Mus musculus Zp2 – Zona pellucida sperm-binding protein 2

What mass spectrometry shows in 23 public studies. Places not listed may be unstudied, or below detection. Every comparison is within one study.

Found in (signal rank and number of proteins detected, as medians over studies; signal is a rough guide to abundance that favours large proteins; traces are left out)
MII oocytes | rank 12 of 3800 (4 studies, 4 to 670)
late 1-cell embryo | rank 16 of 5200 (2 studies, 4 to 27)
late 2-cell embryo | rank 16 of 5200 (2 studies, 4 to 27)
blastocyst | rank 14 of 2000 (3 studies, 4 to 54)
oocytes and preimplantation embryos | rank 51 of 2600 (1 study)
germinal vesicle oocytes | rank 88 of 3800 (2 studies, 6 to 170)
morula | rank 110 of 2400 (4 studies, 19 to 260)
ovary | rank 200 of 6900 (2 studies, 180 to 210)
mini-oocytes | rank 190 of 6000 (1 study)
oocytes | rank 140 of 2000 (9 studies, middle half 13 to 170)
8-cell embryo | rank 210 of 3400 (2 studies, 17 to 410)
metaphase II oocytes | rank 210 of 1600 (1 study)
4-cell embryo | rank 250 of 1700 (4 studies, 22 to 790)
fetal liver HSPCs | rank 460 of 3800 (1 study)
2-cell embryo | rank 340 of 1800 (2 studies, 220 to 460)
full-grown oocytes | rank 570 of 3200 (2 studies, 370 to 770)
1-cell embryo | rank 710 of 2000 (2 studies, 180 to 1200)
orthotopic ovarian tumor | rank 530 of 930 (1 study)

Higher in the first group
oocytes isolated from mouse ovaries; postnatal day 5 vs day 2: 56x (n=6)
oocytes isolated from mouse ovaries; postnatal day 10 vs day 5: 1.6x (n=6)

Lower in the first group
metaphase II oocytes of mice; zona pellucida removed vs with zona pellucida: 56x (n=3)